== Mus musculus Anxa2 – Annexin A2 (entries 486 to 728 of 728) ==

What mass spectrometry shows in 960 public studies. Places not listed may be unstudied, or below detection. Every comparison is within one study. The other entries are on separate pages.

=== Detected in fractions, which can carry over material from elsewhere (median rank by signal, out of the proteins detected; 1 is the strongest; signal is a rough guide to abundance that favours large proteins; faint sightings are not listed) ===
- heart, mitochondria; no. 260 of 1300 (6 studies, 210 to 480)
- brown adipose tissue, mitochondria; no. 240 of 1200 (5 studies, 200 to 320)
- skeletal muscle, myofibrillar fraction; no. 240 of 1100 (1 study)
- blood serum, VLDL; no. 220 of 960 (1 study)
- B16-F1 cells, extracellular vesicles; no. 280 of 1500 (1 study)
- skeletal muscle, insoluble fraction; no. 310 of 1800 (1 study)
- B16-F1R2 cells, extracellular vesicles; no. 300 of 1500 (1 study)
- early differentiated embryonic stem cells, chromatin; no. 500 of 4200 (1 study)
- M1 myeloid leukemia cells, cell surface; no. 220 of 800 (1 study)
- brain, extracellular vesicles; no. 470 of 2900 (2 studies, 310 to 620)
- MC38 cells, culture medium; no. 370 of 1800 (1 study)
- cortical neurons, membranes; no. 390 of 1900 (1 study)
- liver, post-nuclear supernatant; no. 550 of 3800 (1 study)
- cancer-associated fibroblasts, culture medium; no. 540 of 3400 (1 study)
- prostate dorsolateral lobe, extracellular matrix; no. 320 of 1200 (1 study)
- heart, integral membranes; no. 320 of 1100 (1 study)
- intestine, integral membranes; no. 440 of 1900 (1 study)
- kidney, nuclear extract; no. 880 of 7200 (1 study)
- macrophages, ribosomes; no. 400 of 1400 (1 study)
- Neuro-2a cells, soluble fraction; no. 370 of 1300 (1 study)
- embryonic stem cells, nuclear extract; no. 570 of 2700 (1 study)
- liver, membranes; no. 680 of 3500 (1 study)
- reprogrammed hepatocytes, culture medium; no. 470 of 1700 (1 study)
- embryonic stem cells, mitotic chromosomes; no. 650 of 3100 (1 study)
- liver, cytoplasm; no. 980 of 6600 (1 study)
- cortical neuron neurites, neurites; no. 920 of 4500 (1 study)
- cerebral cortex, synaptoneurosomes; no. 1300 of 8600 (1 study)
- frontal cortex, synaptosomes; no. 770 of 3000 (1 study)
- embryonic stem cells, cytosol; no. 840 of 3300 (1 study)
- inferior colliculus, synaptosome-enriched P2 fraction; no. 1200 of 4700 (1 study)
- liver, nuclear extract; no. 1700 of 6500 (1 study)
- cerebral cortex, cytosol; no. 2300 of 8200 (1 study)
- cerebral cortex, synaptosomes; no. 2400 of 8100 (1 study)

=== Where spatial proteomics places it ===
- actin cytoskeleton (UniProt gives secreted and extracellular space); E14TG2a cells
- endoplasmic reticulum (UniProt gives secreted and extracellular space); cortical neurons

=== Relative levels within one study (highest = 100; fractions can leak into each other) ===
- blastocyst 100, metaphase II oocytes 27, morula 3
- lung 100, spleen 64, skeletal muscle 45, heart 44, down to cerebellum 27
- kidney 100, liver 40, brain 17
- intestinal villus 100, intestinal smooth muscle 50, intestinal crypt (Paneth cell-enriched) 39
- lung 100, thymus 26, spleen 7, kidney 2
- blastocyst 100, 4-cell embryo 47, 8-cell embryo 20, late 2-cell embryo 19, down to late 1-cell embryo 17
- tendon 100, muscle-tendon junction 14, skeletal muscle 8
- cultured microglia 100, BV-2 cells 98, microglia 2
- kidney 100, liver 41, brain 28
- gonadal adipose tissue 100, subcutaneous white adipose tissue 80, lung 49, large intestine 34, down to brain 2
- sciatic nerve 100, paw skin 82, dorsal root ganglion 47, dorsal spinal cord 14
- fractions of 4T1 cells: 2800 g pellet 100, large extracellular vesicles 75, blebbisomes 18, small extracellular vesicles 18, down to motile vesicles 15

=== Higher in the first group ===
- Myc knockout vs control — splenic follicular B cells from mice, sorted and activated in culture with anti-IgM and IL-4 for 24 h — 1.7x (n=3)
- MYCi361 vs untreated, both activated — primary B cells from mouse lymph nodes — 2.2x (n=3)
- TLR9 ligand added vs none, in wild-type B cells stimulated with anti-IgM and anti-CD40 — splenic CD23+ B cells from mice, purified and stimulated in vitro — 2.2x (n=4)
- TLR9 ligand added vs none, in Rock1 knockout B cells stimulated with anti-IgM and anti-CD40 — splenic CD23+ B cells from mice, purified and stimulated in vitro — 1.7x (n=4)
- blastocyst vs full-grown oocyte — blastocysts from C57BL/6J female x PWK/PhJ male mice, cultured in vitro from 8-cell embryos vs full-grown oocytes of C57BL/6J female mice — 20x (n=2)
- Compound 27 Elovl1 inhibitor (7 days) vs vehicle — membrane fraction of bone marrow cells from INR leukemic mice co-cultured with bone marrow endothelial cells — 1.5x (n=3)
- Dot1l knockout vs wild type — mouse CD8 T cells activated and expanded in culture for 8 days — 2.3x (n=4)
- SGC-0946 vs DMSO — mouse CD8 T cells activated and expanded in culture for 8 days — 2x (n=4)
- Ant2 knockout vs wild type — CD8 T cells from spleen of mice — 1.6x (n=5)
- 7-nitroindazole vs untreated, in Cntnap2 knockout — cerebral cortex of 6-week-old male mice — 1.6x (n=4)
- neonatal vs normal-hearing adult — cochleae of male BALB/c mice vs cochleae of adult male BALB/c mice — 1.5x (n=3)
- epithelial Dhps deletion vs floxed control, both infected with Citrobacter rodentium — isolated colonic epithelial cells of mice — 1.9x (n=3)
- lysolecithin lesion at 7 dpi vs no injection — corpus callosum of mice — 5x (n=4)
- lysolecithin lesion at 14 dpi vs no injection — corpus callosum of mice — 5.3x (n=5)
- CYLD-deficient vs wild-type, day 3 of reprogramming — mouse embryonic fibroblasts and early iPSC colonies during reprogramming with Yamanaka factors — 1.9x (n=3)
- Yamanaka factor induction (i4F-NES) vs control — cortex of E15.5 mouse embryos — 4.4x (n=4)
- 6 h of epiblast-like cell induction vs untreated — mouse embryonic stem cells (E14TG2a) differentiated towards epiblast-like cells — 13x (n=4)
- 24 h of epiblast-like cell induction vs untreated — mouse embryonic stem cells (E14TG2a) differentiated towards epiblast-like cells — 35x (n=4)
- 48 h of epiblast-like cell induction vs untreated — mouse embryonic stem cells (E14TG2a) differentiated towards epiblast-like cells — 10x (n=4)
- 72 h of epiblast-like cell induction vs untreated — mouse embryonic stem cells (E14TG2a) differentiated towards epiblast-like cells — 3.2x (n=4)
- serum/LIF steady state vs 2iL ground state — mouse E14Tg2a embryonic stem cells — 8.8x (n=3)
- epiblast-like stem cells (72 h) vs 2iL ground state — mouse E14Tg2a embryonic stem cells — 3.3x (n=3)
- 2iL to serum/LIF for 1 day vs 2iL — mouse E14Tg2a embryonic stem cells — 10x (n=3)
- 2iL to serum/LIF for 3 days vs 2iL — mouse E14Tg2a embryonic stem cells — 3x (n=3); this study has 5 more such comparisons
- XO vs XX wild type — female 1.8 XX mouse embryonic stem cells — 1.5x (n=6)
- NOD vs B6 strain background — mouse embryonic stem cell lines cultured in 2i medium without feeders — 1.4x (n=9)
- hypoxia (2% O2, 48 h) vs normoxia (20% O2) — mouse E14 embryonic stem cells cultured without feeders — 3.5x (n=2)
- hypoxia (2% O2, 7 days) vs normoxia (20% O2) — mouse E14 embryonic stem cells cultured without feeders — 6.7x (n=2)
- 50 nM rapamycin (40 h) vs DMSO in Ctu1 knockout cells — mouse EPP2 pancreatic cancer cells with doxycycline-induced Cas9 — 1.5x (n=5)
- 50 nM rapamycin (40 h) vs DMSO in Elp3 knockout cells — mouse EPP2 pancreatic cancer cells with doxycycline-induced Cas9 — 1.6x (n=5)
- AAV wild-type Rbm20 vs PBS, in wild-type mice — hearts of mice — 1.6x (n=4)
- desmin knock-out vs wild type — left ventricular cardiac tissue of six-month-old mice — 1.8x (n=5)
- day 4 neutrophils vs day 0 progenitors, control cells — neutrophils differentiated from mouse Hoxb8 cells for 4 days vs mouse Hoxb8 cell-derived progenitors, before differentiation — 12x (n=3)
- differentiated enterocyte-like state (Wnt inhibition with IWP-2) vs crypt-like state (Wnt stimulation with CHIR99021) — culture medium of mini-gut organoids grown from mouse Lgr5+ intestinal stem cells — 2x (n=2)
- unilateral ureteral obstruction vs sham operation — kidney of adult mice — 4.4x (n=5)
- liver-specific Uox knockout vs control — kidney of mice with hepatocyte-specific Uox deletion and control mice — 1.7x (n=6)
- K6W-Ub transgenic vs wild type, at postnatal day 1 — whole lenses of postnatal day 1 C57BL/6J mice — 2.2x (n=3)
- postnatal day 1 vs embryonic day 15.5, wild type — whole lenses of postnatal day 1 C57BL/6J mice vs whole lenses of embryonic day 15.5 C57BL/6J mice — 1.7x (n=3)
- postnatal day 30 vs postnatal day 1, wild type — whole lenses of postnatal day 30 C57BL/6J mice vs whole lenses of postnatal day 1 C57BL/6J mice — 2.1x (n=3)
- DEN-induced tumor vs saline-treated liver — mitochondria isolated from liver of adult C3H/HeJ mice — 1.6x (n=8)
- hepatocyte-specific HyD-LIR-Venus expression (Alb-Cre) vs HyD-LIR flox/flox control without Cre — livers of 5-week-old HyD-LIR flox/flox mice — 4.9x
- CDAHFD vs regular chow — liver of mice — 1.7x (n=6)
- CCl4 vs olive oil control — liver of male C57BL/6 mice — 2x (n=3)
- MYC-driven hepatocellular carcinoma (MYC on) vs normal liver (MYC off) — liver of LAP-tTA/tetO-MYC mice — 4.8x (n=9)
- NRF1 knockout vs control — liver of adult C57BL/6 mice — 3.2x (n=12)
- hepatocyte Tsc1 knockout with RagA GTP vs wild type — livers of adult female mice after 24 h fasting — 1.7x (n=4)
- advanced NASH (fibrotic) vs normal — liver of mice — 3.3x (n=8)
- high-fat diet vs regular chow diet, 3 months — liver of Ldlr-deficient mice — 2.3x (n=6)
- high-fat diet vs regular chow diet, 6 months — liver of Ldlr-deficient mice — 3.8x (n=6)
- hepatocyte-specific Atg7 knockout vs control — cytoplasmic fraction of livers from 3-month-old C57BL/6 mice — 4.8x
- hepatocyte Atg7 knockout with p62 S351A vs control — cytoplasmic fraction of livers from 3-month-old C57BL/6 mice — 4.1x
- fast food-mimicking diet vs low-fat diet, both at 22 °C for 24 weeks — liver of adult male mice — 2.3x (n=6)
- high-fat diet vs normal chow diet — liver of mice — 2.6x (n=8)
- 32 °C vs 37 °C, both in 350 mOsm/l medium — quiescent primary lung fibroblasts from mice, grown to confluence in culture — 1.5x (n=2)
- APP NL-G-F knock-in vs wild type, 12 months old — CD11b-positive microglia isolated from cerebrum of mice — 3.4x (n=3)
- Cln3Δex7/8 homozygous vs control, at 12 months of age — acutely isolated (CD11b MACS) microglia from mice — 1.7x (n=4)
- 8F mini-oocytes (day 21) vs in vivo fully grown oocytes — oocyte-like cells (mini-oocytes) induced in culture from mouse embryonic stem cells vs fully grown oocytes collected from ovaries of mice — 8x (n=3)
- postnatal day 10 vs day 5 — oocytes isolated from mouse ovaries — 2.5x (n=6)
- cerulein-induced acute pancreatitis vs sham — pancreas of mice — 1.7x (n=6)
- beta-cell Vps41 knockout vs floxed control — pancreatic islets of female mice — 2.9x (n=3)
- LPS (24 h) vs untreated — serum-free culture medium (secretome) of mouse RAW 264.7 macrophage cells — 13x (n=3)
- rd10 retinal degeneration vs wild type — retinas of young adult C57BL/6J mice raised in the dark until P28 then in cyclic light — 5.5x (n=6)
- Pkp2 conditional knockout vs control — right ventricle of mice — 2x (n=5)
- high-fat diet, L-NAME and chronic hypoxia vs standard chow diet — right ventricle of adult mice — 1.5x (n=4)
- round spermatids vs late diplotene spermatocytes — sorted male germ cells from mouse testis — 1.7x (n=3)
- activated (CD11a-positive) vs control (CD11a-negative) CD4+ T cells, in wild-type mice — flow-sorted splenic CD4+ T cells from Plasmodium chabaudi-infected mice at day 6 of infection — 4.1x (n=3)
- activated (CD11a-positive) vs control (CD11a-negative) CD4+ T cells, in P2rx7 knockout mice — flow-sorted splenic CD4+ T cells from Plasmodium chabaudi-infected mice at day 6 of infection — 5.5x (n=3)
- human aromatase overexpression (AROM+) vs wild type — testis of 11-month-old male mice — 2.1x (n=3)
- NHWD870 (4 mg/kg, 3 weeks) vs untreated — testis of six-week-old male C57 mice — 1.6x (n=3)

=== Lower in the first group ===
- low-quality vs standard-quality feeder layer, medium at 6 h — conditioned medium of lethally irradiated mouse 3T3-J2 fibroblast feeder cells — 2.5x (n=3)
- trametinib plus nintedanib (3 days) vs untreated — secreted proteins in concentrated culture supernatant of mouse 9091 pancreatic cancer cells — 2.7x (n=3)
- trametinib plus nintedanib (7 days) vs untreated — secreted proteins in concentrated culture supernatant of mouse 9091 pancreatic cancer cells — 1.5x (n=3)
- Eif4a1 knockout vs wild type — splenic B cells from Cd23-cre mice activated for 24 h on CD40L-expressing feeder cells with IL-4 — 1.7x (n=3)
- LPS + IL-4 stimulation vs naive — primary B cells from mouse lymph nodes, activated in culture — 3.1x (n=3)
- activated vs naive — primary B cells from mouse lymph nodes — 3.2x (n=3)
- LPS and IL-4 (24 h) vs naive — CD19+ B cells sorted from lymph nodes of adult C57BL/6 mice — 1.8x (n=3)
- anti-CD40 (40 h) vs naive — B cells purified from lymph nodes of adult C57BL/6 mice — 2.7x (n=3)
- anti-CD40 + IL-4 (40 h) vs naive — B cells purified from lymph nodes of adult C57BL/6 mice — 2.4x (n=3)
- anti-IgM (40 h) vs naive — B cells purified from lymph nodes of adult C57BL/6 mice — 12x (n=3)
- anti-IgM + anti-CD40 (40 h) vs naive — B cells purified from lymph nodes of adult C57BL/6 mice — 1.9x (n=3)
- leukemia with homozygous mutant IL7R vs control pro/pre-B cells — sorted CD45-intermediate B220-intermediate IgM-negative pro- and pre-B cell precursors from bone marrow of mice — 1.9x (n=3)
- 4 weeks vs 1 week of age — brain of C57BL/6J mice — 1.5x (n=9)
- LPS (48 h) vs unchallenged, mannose receptor knockout mice — bronchoalveolar lavage fluid of mice — 1.9x
- CD3/CD28 activation for 24 h vs non-stimulated, empty vector — primary CD4+ T cells from mice transduced with an empty vector — 1.6x (n=4)
- CD3/CD28 activation for 48 h vs non-stimulated, empty vector — primary CD4+ T cells from mice transduced with an empty vector — 2x (n=4)
- NAE1 knockout vs wild type — activated CD8+ T cells from mice — 2.3x (n=4)
- DSS colitis day 80 vs healthy — decellularized extracellular matrix of colon from mice — 1.7x (n=5)
- wild-type C. rodentium-attached cells (6 dpi) vs uninfected — EpCAM+ colonic epithelial cells sorted from distal colon of C57BL/6 mice — 1.8x (n=3)
- CRM12 C. rodentium-attached cells (6 dpi) vs uninfected — EpCAM+ colonic epithelial cells sorted from distal colon of C57BL/6 mice — 1.7x (n=3)
- Usp30 knockout vs wild type, IL-2 maintained — in vitro activated cytotoxic T lymphocytes from mouse, maintained in IL-2 — 1.6x (n=4)
- Usp30 knockout vs wild type, both restimulated with anti-CD3 for 4.5 h — in vitro activated cytotoxic T lymphocytes from mouse, maintained in IL-2 — 1.6x (n=4)
- Usp30 knockout vs wild type, both restimulated with anti-CD3 for 4.5 h plus cycloheximide — in vitro activated cytotoxic T lymphocytes from mouse, maintained in IL-2 — 1.5x (n=4)
- day 3 vs day 0 of reprogramming, wild-type — mouse embryonic fibroblasts and early iPSC colonies during reprogramming with Yamanaka factors — 2.9x (n=3)
- day 3 vs day 0 of reprogramming, CYLD-deficient — mouse embryonic fibroblasts and early iPSC colonies during reprogramming with Yamanaka factors — 3.5x (n=3)
- 2i + LIF medium vs serum + LIF medium — 46C mouse embryonic stem cells — 2.7x (n=2)
- mTOR inhibitor (24 h) vs untreated — mouse E14 embryonic stem cells — 2.4x (n=3)
- epiblast-like cells (48 h differentiation) vs naive embryonic stem cells, both wild type — epiblast-like cells differentiated for 48 h from mouse J1 embryonic stem cells vs naive mouse J1 embryonic stem cells cultured in 2i/LIF — 2x (n=3)
- 4 weeks high-fat diet then 4 weeks chow vs 8 weeks regular chow — epididymal visceral white adipose tissue of mice — 1.8x (n=5)
- 48 h vs 0 h — mouse embryonic stem cell-derived gastruloids — 2.3x (n=3)
- 72 h vs 0 h — mouse embryonic stem cell-derived gastruloids — 3.8x (n=3)
- 96 h vs 0 h — mouse embryonic stem cell-derived gastruloids — 4.2x (n=3)
- 120 h vs 0 h — mouse embryonic stem cell-derived gastruloids — 2.7x (n=3)
- Ssbp1 knockout vs control — ultrapure mitochondria isolated from hearts of 17-week-old mice — 1.9x (n=5)
- Kdm5b knockout pool vs wild type, both with 50 mM ethanol for 24 h — immortalized adult-derived mouse microglial (IMG) cells — 1.8x (n=3)
- Kdm5b knockout pool vs wild type, both with LPS for 24 h — immortalized adult-derived mouse microglial (IMG) cells — 1.7x (n=3)
- LPS (6 h) vs untreated — immortalized mouse macrophages (wild type) — 2.6x (n=3)
- LPS (24 h) vs untreated — immortalized mouse macrophages (wild type) — 2.8x (n=3)
- LPS (6 h) vs untreated, in MARCKS knockout cells — immortalized mouse macrophages with CRISPR MARCKS knockout — 2.4x (n=3)
- LPS (24 h) vs untreated, in MARCKS knockout cells — immortalized mouse macrophages with CRISPR MARCKS knockout — 2.6x (n=3)
- wild-type Citrobacter rodentium infection vs uninfected — intestinal epithelial cells isolated from the colon of mice — 1.4x (n=2)
- Slc33a1 knockout with empty vector vs Slc33a1 cDNA add-back — Slc33a1 knockout KPK mouse lung cancer cells — 1.4x (n=3)
- NPLC0393 vs no NPLC0393, both with CCl4 — liver of male C57BL/6 mice — 1.5x (n=3)
- 4 weeks vs 1 week of age — liver of C57BL/6J mice — 2.8x (n=10)
- p62 T352A knock-in vs p62 wild type, both with hepatocyte Atg7 knockout — cytoplasmic fraction of livers from 3-month-old C57BL/6 mice — 2.7x
- alectinib vs DMSO — mouse lung tumor-derived cells expressing Eml4-Alk variant 1 — 2x (n=4)
- lorlatinib vs DMSO — mouse lung tumor-derived cells expressing Eml4-Alk variant 1 — 1.8x (n=4)
- lorlatinib vs DMSO — mouse lung tumor-derived cells expressing Eml4-Alk variant 3 — 2.7x (n=4)
- MARCH1 overexpression vs control vector — cell-surface proteins captured from mouse M1 myeloid leukemia cells — 1.6x (n=5)
- IL-4 vs untreated — cultured primary mouse mast cells — 1.6x (n=4)
- IgE and IL-4 vs untreated — cultured primary mouse mast cells — 2.2x (n=4)
- IgE, IL-4 and IL-33 vs untreated — cultured primary mouse mast cells — 2x (n=4)
- Ndufs4 knockout vs non-targeting control — allograft tumors of mouse melanoma cells grown in C57BL/6 mice — 1.8x (n=4)
- 4F mini-oocytes (day 21) vs in vivo fully grown oocytes — oocyte-like cells (mini-oocytes) induced in culture from mouse embryonic stem cells vs fully grown oocytes collected from ovaries of mice — 2.8x (n=3)
- postnatal day 15 vs day 10 — oocytes isolated from mouse ovaries — 4.5x (n=6)
- retinoic acid (36 h) vs untreated — in vitro cultured undifferentiated spermatogonia from mouse testis — 1.3x (n=3)
- cold (5 °C) vs thermoneutral (30 °C), 3 weeks — subcutaneous white adipose tissue of male C57BL/6J mice — 1.7x (n=5)
- corneal abrasion (18 h) vs basal, in Pax6+/+ mice — tears of adult female mice — 1.8x (n=5)
- corneal abrasion (18 h) vs basal, in Pax6+/+ mice — tears of adult male mice — 1.7x (n=5)
- proximal tubule megalin deletion vs Cre-negative control, before cardiac arrest and CPR — 24 h urine collections from adult LRP2(fl/fl);apoE-Cre mice — 3.3x (n=2)

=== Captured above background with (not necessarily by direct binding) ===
- doxycycline-induced V2 complementation vs no doxycycline — BiCAP GFP-trap pull-downs of FAM134B1-Venus fragment complexes from C2C12 myotubes — 2x (n=4)
- AMPK-alpha pull-down vs normal IgG pull-down, after sham injury — immunoprecipitates from lysed sciatic dorsal root ganglia of adult mice — 4.2x (n=2)
- AMPK-alpha pull-down vs normal IgG pull-down, after sciatic nerve axotomy — immunoprecipitates from lysed sciatic dorsal root ganglia of adult mice — 3.2x (n=2)
- BirA*-Roquin-1 pull-down vs BirA* alone — streptavidin pull-downs of BirA*-fusion proximity labeling in mouse embryonic fibroblasts (MEFs) — 2.3x (n=4)
- APEX2-CCNF biotinylation with biotin-phenol vs without biotin-phenol — streptavidin pull-downs from mouse N2a cells stably expressing myc-APEX2-CCNF — 3x (n=3)
- BIN1 isoform 1-TurboID vs cytosolic TurboID proximity labeling — streptavidin pull-downs of TurboID-biotinylated proteins from mouse N2a neuroblastoma cells stably expressing TurboID, labelled with 50 µM biotin for 30 min — 3x (n=3)
- poly(A:U) vs poly(U) — nucleic acid affinity pull-downs from lysates of mouse RAW 264.7 macrophages — 2.2x (n=4)

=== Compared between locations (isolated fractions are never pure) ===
- big EVs vs small EVs — Mus musculus 4T1 cells — 2.5x lower (n=3)
- MoVes vs large EVs — extracellular vesicles from mouse 4T1 breast cancer cells — 5.7x lower (n=3)
- CD11b-high vs CD11b-low precursors, both from control mice — Mus musculus bone marrow monocytes — 1.6x higher (n=4)
- brain capillary fraction vs whole brain lysate — Mus musculus — 13x higher (n=4)
- isolated brain endothelial cells vs full brain tissue — Mus musculus — 8.6x higher (n=4)
- cerebellum vs hippocampus, males — Mus musculus synaptic membranes — 2.6x higher (n=4)
- GFP-positive interneurons vs GFP-negative cells, both from sham mice — Mus musculus — 1.9x lower (n=6)
- GFP-positive interneurons vs GFP-negative cells, both sham — Mus musculus — 8.7x lower (n=6)
- distal vs proximal colon epithelium — Mus musculus — 1.6x higher (n=4)
- dorsal spinal cord vs dorsal root ganglia — Mus musculus — 3.4x lower (n=6)
- BFP-positive vs reporter-negative cells — FACS-sorted cells from mouse embryonic stem cell-derived gastruloids — 1.8x higher (n=3)
- RFP-positive vs reporter-negative cells — FACS-sorted cells from mouse embryonic stem cell-derived gastruloids — 2.8x higher (n=3)
- hippocampus vs cerebral cortex — Mus musculus — 2x lower (n=16)
- crypt region (Paneth cell-enriched) vs villi — laser-capture microdissected regions of mouse small intestine — 2.5x lower (n=3)
- kidney vs brain — Mus musculus — 5.9x higher (n=2)
- kidney vs brain — Mus musculus — 3.6x higher (n=2)
- kidney vs liver, ZT4 — Mus musculus nuclear extract — 2.7x higher (n=3)
- kidney vs liver, ZT7 — Mus musculus nuclear extract — 3.7x higher (n=3)
- kidney vs liver, ZT10 — Mus musculus nuclear extract — 2.2x higher (n=3)
- abscess vs cortex, 4 days post infection — Mus musculus — 5.5x higher (n=3)
- Lgr5-high cells vs Lgr5-low cells — Mus musculus — 3.5x lower (n=12)
- liver vs brain — Mus musculus — 2.4x higher (n=2)
- liver vs brain — Mus musculus — 1.5x higher (n=2)
- lung vs kidney — Mus musculus — 47x higher (n=3)
- lung vs liver — Mus musculus membranes — 28x higher (n=3)
- lung vs liver, ZT7 — Mus musculus nuclear extract — 47x higher (n=3)
- lung vs liver, ZT10 — Mus musculus nuclear extract — 24x higher (n=3)
- mesangial cells vs endothelial cells — Mus musculus — 1.7x lower (n=5)
- nucleus vs whole cell input — mouse neural stem cells — 1.5x lower (n=4)
- nucleus vs cytosol — mouse neural stem cells — 1.9x lower (n=4)
- sorted mast cells vs total peritoneal exudate cells — Mus musculus — 5.1x lower (n=6)
- preCFU-E vs preMegE, both wild type — Mus musculus — 2.4x lower (n=3)
- TIS vs parental cell lysate — Mus musculus T-cell blasts — 4x higher (n=3)
- exosomes vs parental cell lysate — Mus musculus T-cell blasts — 11x higher (n=3)
- TIS vs parental cell lysate — Mus musculus T-cell blasts — 3.8x higher (n=3)
- exosomes vs parental cell lysate — Mus musculus T-cell blasts — 8.1x higher (n=3)
- tendon vs central muscle — soleus muscle of mice, dissected into parts — 12x higher (n=4)
- tendon vs muscle-tendon junction — soleus muscle of mice, dissected into parts — 6.6x higher (n=4)
- thymus vs spleen — Mus musculus — 3.3x higher (n=3)

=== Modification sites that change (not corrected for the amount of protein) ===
- S12 phosphorylation (P07356): dexamethasone vs untreated, both insulin-stimulated — mouse 3T3-L1 adipocytes differentiated in culture — 3.8x lower (n=4)
- S12 phosphorylation (P07356): dexamethasone vs untreated, both unstimulated — mouse 3T3-L1 adipocytes differentiated in culture — 4.5x lower (n=4)
- S12 phosphorylation (P07356): ruxolitinib and EPO vs EPO alone, wild-type JAK2 — mouse Ba/F3 pro-B cells expressing JAK2 — 1.8x higher (n=4)
- S18 phosphorylation (P07356): TNF vs untreated, both unstimulated — mouse 3T3-L1 adipocytes differentiated in culture — 2.6x lower (n=4)
- S2 phosphorylation (P07356): Fgfr2 lacking exon 18 overexpression vs GFP — mouse NMuMG mammary epithelial cells stably expressing the indicated construct — 1.8x higher (n=4)
- S26 phosphorylation (P07356): antimycin A vs untreated, both insulin-stimulated — mouse 3T3-L1 adipocytes differentiated in culture — 4x higher (n=4)
- T3 phosphorylation (P07356): JAK2 V617F vs wild-type JAK2, both untreated — mouse Ba/F3 pro-B cells expressing JAK2 — 1.7x lower (n=4)
- Y188 phosphorylation (P07356): Fgfr2 lacking exon 18 overexpression vs GFP — mouse NMuMG mammary epithelial cells stably expressing the indicated construct — quantified only in Fgfr2-dE18 (n=4)
- Y188 phosphorylation (P07356): Fgfr2 lacking exon 18 vs full-length Fgfr2 — mouse NMuMG mammary epithelial cells stably expressing the indicated construct — quantified only in Fgfr2-dE18 (n=4)
- Y188 phosphorylation (P07356): Fgfr2 lacking exon 18 fused to Bicc1 vs full-length Fgfr2 fused to Bicc1 — mouse NMuMG mammary epithelial cells stably expressing the indicated construct — 2.3x higher (n=3)
- Y238 phosphorylation (P07356): Fgfr2 lacking exon 18 overexpression vs GFP — mouse NMuMG mammary epithelial cells stably expressing the indicated construct — quantified only in Fgfr2-dE18 (n=4)
- Y238 phosphotyrosine (P07356): Fgfr2 lacking exon 18 vs full-length Fgfr2 — mouse NMuMG mammary epithelial cells stably expressing the indicated construct — 1.8x higher (n=3)
- Y24 phosphorylation (P07356): BCNU and auranofin (2 h) vs untreated, both stimulated with insulin — 3T3-L1 adipocytes differentiated in culture from fibroblasts — 1.7x higher (n=4)
- Y24 phosphorylation (P07356): TNF vs untreated, both insulin-stimulated — mouse 3T3-L1 adipocytes differentiated in culture — 5.7x lower (n=4)
- Y24 phosphorylation (P07356): Fgfr2 lacking exon 18 overexpression vs GFP — mouse NMuMG mammary epithelial cells stably expressing the indicated construct — 2.2x higher (n=4)
- Y24 phosphorylation (P07356): Fgfr2 lacking exon 18 vs full-length Fgfr2 — mouse NMuMG mammary epithelial cells stably expressing the indicated construct — 2x higher (n=4)
- Y30 phosphorylation (P07356): insulin (100 nM, 10 min) vs no insulin, in MPQ-treated cells — mouse 3T3-L1 adipocytes differentiated in culture — 2.5x higher (n=4)
- Y316 phosphorylation (P07356): full-length Fgfr2 overexpression vs GFP — mouse NMuMG mammary epithelial cells stably expressing the indicated construct — quantified only in Fgfr2-FL (n=4)
- Y316 phosphorylation (P07356): Fgfr2 lacking exon 18 overexpression vs GFP — mouse NMuMG mammary epithelial cells stably expressing the indicated construct — quantified only in Fgfr2-dE18 (n=4)
- Y316 phosphorylation (P07356): Fgfr2 lacking exon 18 fused to Bicc1 vs full-length Fgfr2 fused to Bicc1 — mouse NMuMG mammary epithelial cells stably expressing the indicated construct — 1.5x higher (n=3)
- Y327 phosphotyrosine (P07356): Fgfr2 lacking exon 18 vs full-length Fgfr2 — mouse NMuMG mammary epithelial cells stably expressing the indicated construct — 2.8x higher (n=3)